Neutral lipids and sphingolipids in human CHLA-15 neuroblastoma cells

CHLA-15 is a human neuroblastoma cell line, grown here in IMDM with fetal bovine serum and insulin–transferrin–selenium, in a study of how reduced endoplasmic reticulum–mitochondria connectivity relates to multidrug resistance. Whole cell pellets were extracted by a Bligh–Dyer method and analysed by reversed-phase LC-QTOF in positive mode. The panel covers sphingomyelins, ceramides, cholesteryl esters, diacylglycerols and triacylglycerols.

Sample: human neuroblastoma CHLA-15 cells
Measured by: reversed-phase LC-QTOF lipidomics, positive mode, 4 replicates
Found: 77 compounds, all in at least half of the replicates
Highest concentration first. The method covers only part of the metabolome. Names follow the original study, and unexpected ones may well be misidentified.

Rank,Compound
1,SM 34:1;O2
2,TG 48:1
3,SM 32:1;O2
4,TG 52:3
5,TG 52:1
6,TG 52:2
7,TG 50:2
8,TG 50:3
9,TG 52:4
10,SM 34:2;O2
11,TG 50:1
12,Cer 42:2;O2
13,TG 54:4
14,TG 54:2
15,Cer 42:1;O2
16,TG 54:3
17,TG 54:5
18,CE 18:2
19,TG 50:4
20,TG 56:4
21,TG 54:1
22,TG 56:5
23,TG 56:7
24,CE 18:1
25,TG 56:2
26,CE 18:0
27,TG 56:6
28,SM 36:1;O2
29,Cer 40:1;O2
30,TG 56:8
31,TG 56:1
32,CE 20:1
33,TG 54:7
34,TG 52:6
35,Cer 34:1;O2
36,SM 36:2;O2
37,CE 24:1
38,CE 22:2
39,Cer 44:2;O2
40,Cer 42:3;O2
41,CE 22:3
42,CE 20:2
43,SM 38:1;O2
44,Cer 18:1;O2/14:0
45,CE 20:3
46,CE 22:1
47,Cer 36:1;O2
48,DG 36:1
49,CE 24:2
50,Cer 34:2;O2
51,TG 48:0
52,SM 40:2;2O
53,SM 38:4;O2
54,TG 52:7
55,Cer 38:1;O2
56,DG 34:1
57,TG 54:8
58,Cer 32:2;O2
59,Cer 44:1;O2
60,TG 56:9
61,Cer 40:2;O2
62,DG 34:0
63,DG 36:2
64,DG 38:2
65,Cer 40:0;O2
66,DG 38:4
67,DG 38:3
68,DG 38:1
69,DG 40:3
70,DG 40:2
71,DG 40:4
72,DG 36:0
73,DG 40:1
74,Cer 36:2;O2
75,DG 32:0
76,DG 40:5
77,DG 40:6

SM 34:1;O2 stands well above every other species. It is followed by triacylglycerols such as TG 48:1 and TG 52:1–52:3. Among ceramides, the very-long-chain Cer 42:2;O2 and Cer 42:1;O2 rank highest.